# Rattus norvegicus Trmu – Mitochondrial tRNA-specific 2-thiouridylase 1

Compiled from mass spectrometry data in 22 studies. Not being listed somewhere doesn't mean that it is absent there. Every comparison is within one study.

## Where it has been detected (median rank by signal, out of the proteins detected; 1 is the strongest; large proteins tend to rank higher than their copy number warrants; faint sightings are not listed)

atrial cardiomyocytes	#1300 of 4400 (1 study)
lateral septum	#1700 of 3800 (1 study)
heart	#2600 of 6400 (3 studies, 2600 to 3100)
liver	#2300 of 4100 (3 studies, 2200 to 3200)
frontal cortex	#3100 of 6700 (1 study)
heart left ventricle	#2200 of 3300 (1 study)
kidney	#3400 of 7600 (2 studies, 2800 to 4000)
hippocampus	#3700 of 8000 (3 studies, 3400 to 3700)
neurointermediate lobe of pituitary	#3700 of 7400 (2 studies, 3200 to 4100)
right ventricle	#3100 of 5300 (1 study)
kidney tubules	#3300 of 5900 (1 study)
left ventricle	#3200 of 5400 (1 study)
spinal cord	#3400 of 6000 (2 studies, 2600 to 4300)
cardiomyocytes	#3300 of 5500 (1 study)
glomerulus	#3600 of 6200 (1 study)
right atrium	#3500 of 5700 (1 study)
bone marrow mesenchymal stromal cells	#4100 of 7300 (1 study)
left atrium	#3600 of 5600 (1 study)

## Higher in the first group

membrane-enriched fraction of rat L6 myoblast cell line differentiated into myotubes; 3 days of differentiation vs undifferentiated myoblasts: 1.5× (n=3)
membrane-enriched fraction of rat L6 myoblast cell line differentiated into myotubes; 7-day myotubes vs undifferentiated myoblasts: 2.1× (n=3)